## ADP-ribosylation factor 2 (ARF2) in Saccharomyces cerevisiae [P19146]

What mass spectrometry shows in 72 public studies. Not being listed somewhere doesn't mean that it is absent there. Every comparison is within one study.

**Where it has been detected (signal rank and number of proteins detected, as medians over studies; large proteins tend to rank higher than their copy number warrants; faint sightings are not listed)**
cultured cells: rank 810 of 2900 (64 studies, middle half 540 to 1300)
colonies: rank 1200 of 2500 (1 study)
meiotic cells: rank 1400 of 2600 (1 study)

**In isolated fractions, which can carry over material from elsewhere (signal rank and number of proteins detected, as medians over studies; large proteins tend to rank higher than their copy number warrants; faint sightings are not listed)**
cultured cells, nucleus: rank 82 of 3300 (1 study)
cultured cells, mitochondria: rank 240 of 3300 (2 studies, 180 to 310)
cultured cells, soluble fraction: rank 470 of 1900 (2 studies, 160 to 780)
cultured cells, ER membranes, Rtn1 immunoisolation: rank 640 of 2300 (1 study)

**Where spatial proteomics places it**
golgi apparatus: yeast cells
Golgi apparatus: yeast cells

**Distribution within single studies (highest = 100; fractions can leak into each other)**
fractions of cultured cells: cytosol 100, 6,000 g pellet 45, 12,000 g pellet 38, 24,000 g pellet 34, down to 78,000 g pellet 15

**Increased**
wild-type Saccharomyces cerevisiae cells grown in SCD medium | tunicamycin (4 h) vs untreated | 2.3× (n=4)
wild-type Saccharomyces cerevisiae cells grown in SCD medium | rpn4 deletion vs wild type, both untreated | 1.9× (n=4)
Saccharomyces cerevisiae chemostat cultures at dilution rate 0.2 per hour | nitrogen limitation (C/N 30) vs carbon limitation | 1.4× (n=2)
Saccharomyces cerevisiae chemostat cultures at dilution rate 0.2 per hour | nitrogen limitation (C/N 50) vs carbon limitation | 1.6× (n=2)
Saccharomyces cerevisiae cells | 37 °C for 60 min vs 25 °C, Hsf1-depleted Msn2/4-deleted cells | 2× (n=3)
Saccharomyces cerevisiae cells | Hsf1 depletion with Msn2/Msn4 deletion vs wild type, at 37 °C for 60 min | 2× (n=3)
Saccharomyces cerevisiae cells | Hsf1 depletion with Msn2/Msn4 deletion vs wild type, at 42 °C for 60 min | 1.7× (n=3)

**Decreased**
BY4741 yeast cells | NatB catalytic subunit (naa20) knockout vs wild type, both in synthetic complete medium at 30 °C | 2.2× (n=4)
Saccharomyces cerevisiae cells | 2 h recovery vs YPE growth, wild type | 1.6× (n=3)
Saccharomyces cerevisiae BY4741 yeast cells | spe1 deletion vs wild type, both under 6 h nitrogen starvation | 1.5× (n=4)

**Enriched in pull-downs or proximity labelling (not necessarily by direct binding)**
anti-FLAG pull-downs from lysed mitochondria of Saccharomyces cerevisiae | Phb2-FLAG pull-down vs untagged wild-type control, LDS elution | 11× (n=3)
streptavidin pull-downs of biotinylated proteins from isolated mitochondria of Saccharomyces cerevisiae | intermembrane space APEX vs no APEX, wild type | quantified only in WT IMS-APEX (n=4)

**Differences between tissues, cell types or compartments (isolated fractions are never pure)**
Saccharomyces cerevisiae cells expressing Elo3 bait grown in SCD complete medium | Elo3-isolated ER membranes vs whole cell lysate | 1.6× higher (n=3)
Saccharomyces cerevisiae cells expressing Rtn1 bait grown in SCD complete medium | Rtn1-isolated ER membranes vs whole cell lysate | 2.2× higher (n=3)